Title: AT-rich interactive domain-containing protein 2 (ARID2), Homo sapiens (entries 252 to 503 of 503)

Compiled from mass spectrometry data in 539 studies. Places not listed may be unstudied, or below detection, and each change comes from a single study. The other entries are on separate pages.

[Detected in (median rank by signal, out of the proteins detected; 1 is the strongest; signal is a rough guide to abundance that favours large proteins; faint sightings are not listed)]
- valve interstitial cells  #3800 of 7600 (1 study)
- RCC4 cells  #3400 of 6300 (1 study)
- GP2d cells  #3400 of 6200 (1 study)
- peripheral blood mononuclear cells  #3300 of 5900 (1 study)
- iPSC-derived cardiomyocyte differentiation culture  #2900 of 4400 (1 study)
- LS1034 cells  #3900 of 7900 (1 study)
- iPSC-derived dopaminergic neurons  #4100 of 8800 (1 study)
- PSN1 cells  #4100 of 8900 (1 study)
- osteosarcoma cells  #3700 of 7100 (1 study)
- iPSC-derived astrocytes  #3400 of 6000 (2 studies, 3200 to 3600)
- keratinocytes  #2800 of 4200 (1 study)
- OV81.2 cells  #3700 of 7200 (1 study)
- MD55A3 cells  #3900 of 7700 (1 study)
- Huh7 cells  #3800 of 7500 (8 studies, middle half 2500 to 4400)
- telencephalic organoids  #3400 of 5900 (1 study)
- colorectal cancer organoids  #3500 of 6200 (1 study)
- AML cells  #3300 of 5400 (2 studies, 3000 to 3600)
- KM12C cells  #3700 of 6800 (1 study)
- brain organoids (Homo sapiens with Oropouche virus)  #3200 of 5200 (1 study)
- H4 cells  #3200 of 5100 (1 study)
- KM12SM cells  #3700 of 6700 (1 study)
- HepG2 cells  #4000 of 7800 (9 studies, middle half 3000 to 4300)
- HEK293A cells  #3000 of 4400 (1 study)
- PC-3 cells  #4000 of 7500 (4 studies, 3500 to 4300)
- BT-549 cells  #3900 of 7200 (2 studies, 3300 to 4400)
- QBI-293 cells  #3800 of 7000 (1 study)
- HMy2.C1R cells  #4000 of 7700 (1 study)
- SKM-1 cells  #3600 of 6000 (1 study)
- pluripotent stem cells  #3500 of 5600 (1 study)
- GSC456 glioblastoma stem cells  #3900 of 7000 (1 study)
- kidney tubules  #3200 of 5000 (1 study)
- BT-474 cells  #3600 of 6100 (3 studies, 3600 to 3700)
- low-grade serous ovarian carcinoma cell lines  #3400 of 5500 (1 study)
- HEL cells  #3400 of 5500 (1 study)
- DAOY cells  #3900 of 7000 (1 study)
- MDA-MB-231 cells  #3800 of 6800 (10 studies, middle half 3500 to 4000)
- HLE-B3 cells  #3200 of 4600 (1 study)
- lymphoma cell lines  #4500 of 9100 (1 study)
- SK-BR-3 cells  #3500 of 5700 (2 studies, 3400 to 3700)
- CD8+ CAR-T cells  #3700 of 6400 (1 study)
- SW480 cells  #3900 of 6900 (7 studies, 2000 to 4400)
- bladder cancer cell lines  #3300 of 4900 (1 study)
- gastric cancer cell lines  #4100 of 7500 (1 study)
- 1BR3-hTERT cells  #4100 of 7400 (1 study)
- SNU-423 cells  #3900 of 6600 (1 study)
- MCF10A cells  #4100 of 7200 (5 studies, 3700 to 4600)
- Flp-In 293 cells  #4200 of 7700 (1 study)
- enteroids  #3800 of 6300 (1 study)
- synovial membrane  #4000 of 7000 (1 study)
- U-87 MG cells  #4300 of 7900 (2 studies, 3300 to 5300)
- DLD-1 cells  #4300 of 7800 (4 studies, 1700 to 4600)
- ovarian tumor  #4100 of 7300 (3 studies, 2700 to 5100)
- iPSC-derived microglia  #3900 of 6500 (1 study)
- bone marrow mesenchymal stem cells  #4100 of 7100 (1 study)
- colorectal tumor  #4900 of 10000 (1 study)
- AMO-1 cells  #3500 of 5300 (1 study)
- DKFZ-BT40 cells  #3700 of 5600 (1 study)
- HEK293 Flp-In cells  #4500 of 8400 (1 study)
- CD4+CCR6+ T cells  #3500 of 5000 (1 study)
- HEK293T cells (Homo sapiens with Severe acute respiratory syndrome coronavirus 2)  #3600 of 5200 (1 study)
- iPSC-derived astrocytes (Homo sapiens with JC polyomavirus)  #4300 of 7600 (1 study)
- granulosa cells  #3800 of 5700 (1 study)
- AsPC-1 cells  #4100 of 6700 (1 study)
- MDA-MB-231-LM2 cells  #3800 of 5600 (1 study)
- HFFF2 cells  #4100 of 6700 (1 study)
- proximal tubular epithelial cells  #4000 of 6400 (1 study)
- NCI-H660 cells  #5000 of 9500 (1 study)
- SCaBER cells  #3800 of 5400 (1 study)
- MIA PaCa-2 cells  #4300 of 7000 (3 studies, 3600 to 5000)
- hTERT RPE-1 cells  #4600 of 7800 (2 studies, 4300 to 4800)
- kidney tubular epithelial cells  #5000 of 9200 (1 study)
- leukemic stem/progenitor cells  #4600 of 7800 (1 study)
- DU145 cells  #4100 of 6000 (1 study)
- DKFZ-BT66 cells  #4000 of 5700 (1 study)
- pericytes  #4200 of 6500 (1 study)
- OVCAR-8 cells  #4100 of 6000 (1 study)
- breast  #4100 of 5900 (1 study)
- pericytes (Homo sapiens with Human immunodeficiency virus 1 with Severe acute respiratory syndrome coronavirus 2)  #4300 of 6500 (1 study)
- mobilized peripheral blood CD34+ cells  #4800 of 8300 (1 study)
- HPAC cells  #4200 of 6100 (1 study)
- colon organoids  #4400 of 6800 (1 study)
- HFFF-TERT fibroblasts (Homo sapiens with Human betaherpesvirus 5)  #4500 of 7000 (2 studies, 4100 to 4800)
- pericytes (Homo sapiens with Severe acute respiratory syndrome coronavirus 2)  #4300 of 6500 (1 study)
- A-498 cells  #4600 of 7400 (1 study)
- pancreas  #4300 of 6200 (1 study)
- EA.hy926 cells  #4800 of 7900 (2 studies, 4600 to 5100)
- HFFF-TERT fibroblasts (Homo sapiens with human cytomegalovirus)  #4700 of 7300 (1 study)
- prostate cancer organoids  #4600 of 7100 (1 study)
- SW1463 cells  #5200 of 8600 (1 study)
- MEG-01 cells  #4800 of 7400 (1 study)
- osteoblasts  #4700 of 7100 (1 study)
- cancer-associated fibroblasts  #4600 of 6700 (2 studies, 4300 to 4900)
- EBC-1 cells  #4700 of 7100 (1 study)
- retinal pigment epithelium  #4800 of 7100 (1 study)
- lung  #5300 of 8800 (3 studies, 4000 to 5500)
- HUVEC  #5400 of 8900 (2 studies, 4900 to 5900)
- LM2 cells  #5000 of 7400 (1 study)
- melanoma cells  #5200 of 7400 (1 study)
- head and neck squamous cell carcinoma tumor  #5900 of 9200 (1 study)
- aortic endothelial cells  #6000 of 8600 (1 study)

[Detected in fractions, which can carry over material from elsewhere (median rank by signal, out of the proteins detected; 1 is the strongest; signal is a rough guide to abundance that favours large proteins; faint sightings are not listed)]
- Huh7 cells, nucleus  #540 of 4200 (1 study)
- HEK293 cells, chromatin  #640 of 4500 (1 study)
- RPE1 cells, chromatin  #670 of 4600 (1 study)
- blood plasma, depleted of abundant proteins  #600 of 3500 (2 studies, 500 to 690)
- cerebral cortex, microvessels  #970 of 6100 (1 study)
- KBM-7 cells, chromatin  #800 of 3200 (1 study)

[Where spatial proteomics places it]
- nucleus  NCI-H1568 cells, NCI-H1975 cells, NCI-H2009 cells, NCI-H727 cells, HEK293 cells
- chromatin  U2OS cells

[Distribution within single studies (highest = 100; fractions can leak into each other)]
- bone cancer cell lines 100, esophagus cancer cell lines 84, endometrium cancer cell lines 80, ovary cancer cell lines 73, down to pleura cancer cell lines 44
- MCF7 cells 100, LCC2 cells 99, SK-BR-3 cells 77, HCC1569 cells 62, down to BT-549 cells 52
- MCF7 cells 100, CAL-51 cells 92, T47D cells 90, HCC1419 cells 69, down to HCC38 cells 46
- embryoid bodies 100, induced pluripotent stem cells 73, foreskin fibroblasts 44
- RKO cells 100, induced pluripotent stem cells 64, HT-29 cells 55
- embryoid bodies 100, embryonic stem cells 95, foreskin fibroblasts 57
- SEM cells cell surface 100, RS4;11 cells cell surface 95, BEL-1 cells cell surface 92, TOM-1 cells cell surface 91, down to EBV B lymphoblastoid cells cell surface 31
- THP-1 cells 100, RS4;11 cells 47, OCI-AML3 cells 46, HEL92.1.7 cells 45, down to SKM-1 cells 9
- KYSE-270 cells 100, TT cells 93, COR-L24 cells 88, SU.86.86 cells 46
- induced pluripotent stem cells 100, iPSC-derived endothelial cells 14, HUVEC 6
- Jurkat cells 100, SK-N-AS cells 58, CAL-33 cells 48, HEK293T cells 43
- Jurkat cells 100, MCF7 cells 86, K562 cells 63, SK-MEL-147 cells 55, down to LPS141 cells 33
- Panc 10.05 cells 100, SW1990 cells 83, PANC-1 cells 62, MIA PaCa-2 cells 51, down to HPAC cells 37
- IGROV1 cells 100, A2780 cells 85, NIH:OVCAR-3 cells 78, OVSAHO cells 76, down to SK-OV-3 cells 46
- fractions of neural stem cells: nucleus 100, whole 29, cytosol 16

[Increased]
- 22Rv1 prostate cancer cells vs benign RWPE-1 cells, both in MEM — human 22Rv1 prostate cancer cells vs human RWPE-1 benign prostate epithelial cells — 2.1x (n=3)
- day 25 vs day 0 of differentiation — human cerebral organoids derived from stem cells — 1.4x (n=4)
- colorectal cancer vs adenoma — colorectal carcinoma tissue vs colorectal adenoma tissue — 2.3x (n=30)
- embryoid bodies vs iPSCs — embryoid bodies differentiated from human hi12 iPSCs vs human hi12 induced pluripotent stem cells — 1.3x (n=3)
- cPDS vs untreated — human HEK293T cells — 1.6x (n=5)
- iPSC 201B7 vs parental dermal fibroblasts — human induced pluripotent stem cells 201B7 vs human dermal fibroblasts HDF1388 in culture — 5.1x (n=3)
- squamous cell carcinoma vs adenocarcinoma — early-stage non-small cell lung cancer tumours — 1.3x (n=32)
- large cell neuroendocrine carcinoma vs adenocarcinoma — early-stage non-small cell lung cancer tumours — 1.7x (n=10)
- MVA infection (12 h) vs mock-infected (12 h) — PMA-differentiated human THP-1 macrophages — 1.5x (n=2)
- MVA infection with cytosine arabinoside (12 h) vs mock-infected (12 h) — PMA-differentiated human THP-1 macrophages — 1.4x (n=2)

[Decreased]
- bleomycin (60 ug/mL, 72 h) vs DMSO control — human A549 lung adenocarcinoma cells — 1.7x (n=5)
- 20 µM E2 vs untreated — human BT474 breast cancer cells — 1.8x (n=4)
- cortical organoids (IDMA medium) vs undifferentiated iPSCs — 10-week cortical organoids differentiated from human induced pluripotent stem cells vs human induced pluripotent stem cells (UCLiOO017-A-1 line) — 11x (n=3)
- cortical organoids (BrainPhys medium) vs undifferentiated iPSCs — 10-week cortical organoids differentiated from human induced pluripotent stem cells vs human induced pluripotent stem cells (UCLiOO017-A-1 line) — 23x (n=3)
- 17-AAG vs DMSO, in wild-type cells — human cultured cell line — 1.7x (n=3)
- orthochromatic stage vs polychromatophilic stage — FACS-sorted erythroid cells from in vitro differentiation of human CD34+ hematopoietic stem and progenitor cells — 1.7x (n=4)
- doxycycline-induced EWSR1-FLI1 knockdown vs untreated — human EW-7 Ewing sarcoma cells with doxycycline-inducible EWSR1-FLI1 shRNA — 1.5x (n=3)
- 5 µM FRB44 vs untreated — patient-derived GNS166 glioma stem cells cultured as adherent neural stem cell cultures — 1.8x (n=4)
- 5 µM FRB56 vs untreated — patient-derived GNS166 glioma stem cells cultured as adherent neural stem cell cultures — 2.2x (n=4)
- YRDC knockdown vs control knockdown, both in high threonine medium — human GSC456 glioblastoma stem cells — 1.4x (n=4)
- MG132 vs DMSO in cysteine-free medium — human HEK293T cells — 1.6x (n=4)
- MLN4924 vs DMSO in cysteine-free medium — human HEK293T cells — 1.8x (n=4)
- PHD2 and GSTP1 double knockout vs control — human HT29 colorectal cancer cells — 1.6x (n=3)
- replicative senescent vs proliferative — NP-40-insoluble fraction of human IMR90 lung fibroblasts — 1.6x (n=4)
- replicative senescent vs proliferative, both ATP-supplemented — NP-40-insoluble fraction of human IMR90 lung fibroblasts — 1.6x (n=4)
- Inflachromene (5 days) vs untreated — proliferative early-passage human IMR90 lung fibroblasts — 2.2x (n=3)
- induced hepatocytes vs iPSCs, both control — induced hepatocytes differentiated from human iPSCs in culture vs human induced pluripotent stem cells — 2.9x (n=5)
- Ngn2-induced neurons (18 days) vs hiPSCs — human hiPSC-derived Ngn2-induced neurons vs human hiPSCs — 1.9x (n=2)
- day 2 vs day 0 of neuronal differentiation — H9 human embryonic stem cells differentiating into induced neurons by NGN2 induction — 1.3x (n=2)
- day 8 vs day 0 of neuronal differentiation — H9 human embryonic stem cells differentiating into induced neurons by NGN2 induction — 1.3x (n=2)
- day 7 of neuronal induction vs undifferentiated iPSCs — human iPSC-derived cells carrying doxycycline-inducible NGN2, cultured feeder-free — 2.1x (n=3)
- day 14 of neuronal induction vs undifferentiated iPSCs — human iPSC-derived cells carrying doxycycline-inducible NGN2, cultured feeder-free — 2x (n=3)
- day 60 vs day 5 of maturation, cTnC D65A mutant — human iPSC-derived cardiomyocytes — 8.6x (n=3)
- iPSC-derived endothelial cells (day 21) vs undifferentiated iPSCs — human iPSC-derived endothelial cells vs human induced pluripotent stem cells — 6.4x (n=3)
- day 17 of differentiation vs day 0 — human induced pluripotent stem cells differentiated into keratinocytes in culture — 2x (n=5)
- day 10 of neuronal differentiation vs undifferentiated iPSCs — human KOLF2.1J iPSCs differentiated into neurons in culture — 1.9x (n=5)
- day 14 of neuronal differentiation vs undifferentiated iPSCs — human KOLF2.1J iPSCs differentiated into neurons in culture — 1.9x (n=5)
- day 21 of neuronal differentiation vs undifferentiated iPSCs — human KOLF2.1J iPSCs differentiated into neurons in culture — 1.9x (n=5)
- day 28 of neuronal differentiation vs undifferentiated iPSCs — human KOLF2.1J iPSCs differentiated into neurons in culture — 2.3x (n=5)
- day 4 of differentiation vs day 0 iPSCs — human Ff-I01 iPSCs differentiated into hepatocyte-like cells in 2D culture — 1.8x (n=2)
- day 13 of differentiation vs day 0 iPSCs — human Ff-I01 iPSCs differentiated into hepatocyte-like cells in 2D culture — 1.9x (n=3)
- day 17 of differentiation vs day 0 iPSCs — human Ff-I01 iPSCs differentiated into hepatocyte-like cells in 2D culture — 3x (n=2)
- day 21 of differentiation vs day 0 iPSCs — human Ff-I01 iPSCs differentiated into hepatocyte-like cells in 2D culture — 4.4x (n=3)
- heat shock (0 h recovery) vs mock shock — NP-40-soluble proteins of human K562 cells — 1.7x (n=3)
- heat shock (1 h recovery) vs mock shock — NP-40-soluble proteins of human K562 cells — 1.5x (n=3)
- heat shock (2 h recovery) vs mock shock — NP-40-soluble proteins of human K562 cells — 1.4x (n=3)
- FGF4 (24 h) vs control — human MCF-7 breast cancer cells — 2x (n=3)
- STARD7 shRNA knockdown vs control shRNA — human MCF7 breast cancer cells — 2.8x (n=3)
- palbociclib (7 days) vs DMSO, in serum-containing medium — human MDA-MB-231 breast cancer cells — 1.6x (n=2)
- palbociclib (7 days) vs DMSO, serum-free medium for the last 24 h — human MDA-MB-231 breast cancer cells — 1.7x (n=3)
- radioresistant OE33R vs parental radiosensitive OE33P — human OE33 oesophageal adenocarcinoma cells — 1.6x (n=4)
- wheldone (1 µM, 24 h) vs DMSO — human OV231 ovarian cancer cells — 1.6x (n=3)
- day 59 duct-like organoids vs day 13 pancreatic progenitors — pancreatic cells differentiated in vitro from human embryonic stem cell line HUES8 — 1.7x (n=3)
- 5 uM brequinar (7 days) vs DMSO — human PaTu-8902 pancreatic cancer cells — 1.3x (n=3)
- day 8 vs day 0 of neuronal induction, 2D culture — human ReNcell neural stem cells differentiated into neurons — 1.7x (n=2)
- day 18 vs day 0 of neuronal induction, 2D culture — human ReNcell neural stem cells differentiated into neurons — 1.9x (n=2)
- miR-143 mimic vs scrambled control miRNA — primary human retinal endothelial cells — 2.7x (n=4)
- palbociclib 6 days vs 2 days — human RPE1 cells arrested in G1 with palbociclib — 1.9x (n=3)
- differentiation for 10 days vs undifferentiated, wild type — human SH-SY5Y neuroblastoma cells — 1.7x (n=3)
- 10-fold excess cysteine vs complete medium (24 h) — human SKBR3 cells — 1.9x (n=3)
- PMA-differentiated M0 macrophages vs undifferentiated THP-1 monocytes — PMA-differentiated human THP-1 macrophages vs human THP-1 cells — 2.1x (n=3)
- aging vs control — human WI-38 fibroblast cells — 3.5x

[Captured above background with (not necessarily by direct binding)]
- N-terminal miniTurbo-SOX10 pull-down vs NLS-miniTurbo control — streptavidin pull-downs of biotinylated proteins from human A375 melanoma cells expressing miniTurbo-tagged SOX10 vs streptavidin pull-downs of biotinylated proteins from human A375 melanoma cells expressing nuclear-localized miniTurbo — quantified only in mT-SOX10 (n=3)
- BRD9-TurboID vs mCherry-TurboID control — streptavidin pull-downs of biotinylated proteins from human A549 cells expressing BRD9-TurboID vs streptavidin pull-downs of biotinylated proteins from human A549 cells expressing mCherry-TurboID — 6.4x (n=3)
- TMEM98-BirA* pull-down vs BirA* alone — streptavidin pull-downs of biotinylated proteins from human ARPE-19 cells stably expressing BirA* fusions — 2.3x (n=3)
- PU.1-BirA vs NLS-BirA — BirA fusion streptavidin pull-downs from human CTV-1 cells — 11x (n=3)
- PU.1 ΔQ-BirA vs NLS-BirA — BirA fusion streptavidin pull-downs from human CTV-1 cells — 4.7x (n=3)
- guanidine-extracted ECM-enriched fraction vs tissue lysis buffer soluble fraction — engineered vascular tissues (fibrin-based 3D hydrogels) from primary human aortic smooth muscle cells, deglycosylated — 5.3x (n=7)
- ADAR1 p110 wild-type bait vs GFP control bait, no interferon — tagged-bait pull-downs from human Flp-In T-REx 293 cells — quantified only in p110 WT untreated (n=3)
- ADAR1 p150 wild-type bait vs GFP control bait, no interferon — tagged-bait pull-downs from human Flp-In T-REx 293 cells — quantified only in p150 WT untreated (n=2)
- ADAR1 p110 wild-type bait vs GFP control bait, interferon treated — tagged-bait pull-downs from human Flp-In T-REx 293 cells — quantified only in p110 WT IFN (n=3)
- ADAR1 p150 wild-type bait vs GFP control bait, interferon treated — tagged-bait pull-downs from human Flp-In T-REx 293 cells — quantified only in p150 WT IFN (n=3)
- anti-BCL7A pull-down vs IgG pull-down, cells with wild-type BCL7A — pull-downs from human HBL-1 DLBCL cells — 120x (n=2)
- full-length RNPS1-UltraID vs NLS-UltraID control — streptavidin pull-downs of biotinylated proteins from human HEK293 Flp-In T-REx cells expressing Myc-UltraID constructs — 2.8x (n=4)
- KAT6A wild-type pull-down vs GFP alone — anti-FLAG pull-downs from human HEK293 cells stably expressing FLAG-HA-tagged proteins — quantified only in KAT6A wild-type (n=2)
- KAT6A WH1 KQ-AA mutant pull-down vs GFP alone — anti-FLAG pull-downs from human HEK293 cells stably expressing FLAG-HA-tagged proteins — quantified only in KAT6A WH1 mutant (n=3)
- BmTyr with Cu labeling vs untransfected — human HEK293T cells, nucleus proximity-labeling samples — 8.8x (n=3)
- BioID-Myc-EYA4 pull-down vs BioID-Myc alone — streptavidin pull-downs of biotinylated proteins from human HEK293T cells expressing BioID-Myc constructs — 2.7x (n=4)
- TRMT112-BirA* pull-down vs BirA* alone — BioID streptavidin pull-downs from human HEK293T cells — 4.8x (n=5)
- TRMT112-BirA* pull-down vs eGFP-BirA* — BioID streptavidin pull-downs from human HEK293T cells — 7.5x (n=5)
- NRF2 E79Q miniTurbo pull-down vs NLS-miniTurbo control — streptavidin pull-downs of biotinylated proteins from human HEK293T cells expressing miniTurbo fusions — quantified only in NRF2 E79Q (n=3)
- TTP zinc-finger mutant-APEX2 pull-down vs GFP-APEX2 control — streptavidin pull-downs of APEX2-labelled proteins from doxycycline-induced human HEK293T cells expressing APEX2 fusion constructs — 2.1x (n=3)
- BRG1 immunoprecipitation vs IgG control — nuclear extracts of human embryonic stem cell-derived retinal pigmented epithelium (hES-RPE) cells — quantified only in BRG1 IP (n=3)
- anti-BAF155 pull-down vs rabbit IgG control — co-immunoprecipitations from nuclear fractions of human LNCaP-AR cells — quantified only in BAF155 LNCaP-AR (n=2)
- MAF short isoform-BioID2-HA pull-down vs myc-BioID2 alone — streptavidin pull-downs of biotinylated proteins from human MCF7 cells — 9.7x (n=2)
- myc-BioID2-MAF short isoform pull-down vs myc-BioID2 alone — streptavidin pull-downs of biotinylated proteins from human MCF7 cells — 10x (n=2)
- IRF9-TurboID vs TurboID-GFP, both with IFN-α2 for 20 min — streptavidin pull-downs of biotinylated proteins from human MRC-5/hTERT lung fibroblasts expressing TurboID fusions — quantified only in IRF9 20 min (n=3)
- IRF9-TurboID vs TurboID-GFP, both with IFN-α2 for 120 min — streptavidin pull-downs of biotinylated proteins from human MRC-5/hTERT lung fibroblasts expressing TurboID fusions — quantified only in IRF9 120 min (n=3)
- EVI1 IP vs IgG IP, in 4x PLASS control cells — anti-EVI1 immunoprecipitates from nuclear lysates of human MUTZ3 cells vs IgG control immunoprecipitates from nuclear lysates of human MUTZ3 cells — quantified only in EVI1 IP PLASS (n=3)
- Ac4GalNAz-labelled pull-down vs vehicle (DMSO) pull-down — streptavidin pull-downs of newly synthesized extracellular matrix proteins from human NCI-H358 lung carcinoma cell tumoroids — quantified only in tumoroid Ac4GalNAz (n=4)
- anti-BAF155 pull-down vs rabbit IgG control — co-immunoprecipitations from nuclear fractions of human NCI-H660 cells — quantified only in BAF155 H660 (n=3)
- SMARCA4 (BRG1) pull-down vs IgG control — anti-IgG pull-downs from human NL20 bronchial epithelial cells — quantified only in SMARCA4 IP (n=2)
- CDK11 pull-down vs rabbit IgG, DMSO-treated cells — pull-downs from nuclear and chromatin lysates of human THP-1 cells — quantified only in CDK11 DMSO (n=3)
- SUMO2/3 pull-down vs IgG control pull-down, vehicle-treated — RIME chromatin pull-downs from human VCaP cells — quantified only in SUMO DMSO vehicle (n=3)

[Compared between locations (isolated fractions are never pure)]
- nucleus vs cytosol, resting cells — Homo sapiens CD4+ T cells — 10x higher (n=3)
- nucleus vs cytoplasm in mock-infected cells — Homo sapiens cultured cells — 200x higher (n=4)
- fibroblasts vs iPSCs — Homo sapiens — 1.6x lower (n=3)
- foreskin fibroblasts vs H9 embryonic stem cells — Homo sapiens — 1.7x lower (n=3)
- foreskin fibroblasts vs HS980 embryonic stem cells — Homo sapiens — 1.6x lower (n=3)
- nuclear vs cytoplasmic fraction, mock-infected — Homo sapiens foreskin fibroblasts — quantified only in Nucleus mock (n=3)
- nuclear fraction vs cytoplasmic fraction — Homo sapiens HEK293F cells — quantified only in nucleus input (n=4)
- HUVECs vs iPSCs — Homo sapiens — 10x lower (n=3)
- nucleus vs whole cell input — human neural stem cells — 3.4x higher (n=4)
- nucleus vs cytosol — human neural stem cells — 6.2x higher (n=4)
- hSYN1::dTomato+ neurons vs SOX2::EGFP+ progenitors at day 60 — Homo sapiens — 1.3x lower (n=3)
- PC3 vs 22RV1 cells, both vehicle controls in full medium — Homo sapiens — 3.6x lower (n=2)
- RKO cells vs iPSCs — Homo sapiens — 1.6x higher (n=3)
- RS4;11 B-ALL cells vs EBV B lymphoblastoid cells — Homo sapiens cell surface — 2.9x higher (n=3)
- fibroblast-like synoviocytes vs mesenchymal stromal cells — Homo sapiens — 4.8x higher (n=5)

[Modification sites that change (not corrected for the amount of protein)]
- K1241 acetylation (Q68CP9): MS-275 (3 µM, 24 h) vs untreated — human HAP1 cells — 1.3x lower (n=3)
- K1241 acetylation (Q68CP9): HDAC3 knockout with catalytically inactive HDAC3 vs wild type — human HAP1 cells — 1.5x higher (n=3)
- S1279 phosphorylation (Q68CP9): vvDD-IL2 vaccinia virus infection vs mock — human PANC-1 pancreatic carcinoma cells — 2.2x higher (n=4)
- S1300 phosphorylation (Q68CP9): 30 min anti-IgM stimulation vs unstimulated, both with DMSO solvent — human BL-2 Burkitt lymphoma cells — 2x higher (n=2)
- S1391 phosphorylation (Q68CP9): 10% serum (10 min) vs untreated — human cardiac myocytes (HCM) in culture — 1.8x higher (n=4)
- S1470 phosphorylation (Q68CP9): 10% serum (10 min) vs untreated — human cardiac myocytes (HCM) in culture — 33x higher (n=4)
- S1496 phosphorylation (Q68CP9): LB-100 (4 µM, 12 h) vs untreated — human SW-480 colorectal adenocarcinoma cells — 1.8x higher (n=4)
- S631 phosphorylation (Q68CP9): IGF-1 (10 nM, 15 min) vs unstimulated — human SH-SY5Y neuroblastoma cells, serum-starved for 4 h — 1.6x lower (n=6)
- S635 phosphorylation (Q68CP9): 10% serum (10 min) vs untreated — human cardiac myocytes (HCM) in culture — 6.3x higher (n=4)
- S635 phosphorylation (Q68CP9): 10% serum (10 min) vs untreated — human DLD-1 cells — 3.6x higher (n=4)
- S635 phosphorylation (Q68CP9): 10% serum (10 min) vs untreated — human ML-1 cells — 3.8x higher (n=4)
- S635 phosphorylation (Q68CP9): IGF-1 (10 nM, 15 min) vs unstimulated — human SH-SY5Y neuroblastoma cells, serum-starved for 4 h — 1.6x lower (n=6)
- S689 phosphorylation (Q68CP9): vincristine vs untreated — human BE(2)-C MYCN-amplified neuroblastoma cells — 2.1x higher (n=3)
- S689 phosphorylation (Q68CP9): 30 min anti-IgM stimulation vs unstimulated, both with DMSO solvent — human BL-2 Burkitt lymphoma cells — 1.5x lower (n=2)
- S689 phosphorylation (Q68CP9): cisplatin for 24 h vs untreated, V5 control cells — human OVCAR5 ovarian cancer cells — 1.9x higher (n=4)
- S689 phosphorylation (Q68CP9): vvDD-IL2 vaccinia virus infection vs mock — human PANC-1 pancreatic carcinoma cells — 1.3x lower (n=4)
- T1726 phosphorylation (Q68CP9): 30 min anti-IgM stimulation vs unstimulated, both with DMSO solvent — human BL-2 Burkitt lymphoma cells — 1.6x lower (n=2)
- T1726 phosphorylation (Q68CP9): MRTX1257 (24 h) vs DMSO — human NCI-H358 lung cancer cells — 1.7x lower (n=4)
- T1726 phosphorylation (Q68CP9): vvDD-IL2 vaccinia virus infection vs mock — human PANC-1 pancreatic carcinoma cells — 1.8x lower (n=4)
- Y1299 phosphorylation (Q68CP9): 10% serum (10 min) vs untreated — human cardiac myocytes (HCM) in culture — 5x higher (n=4)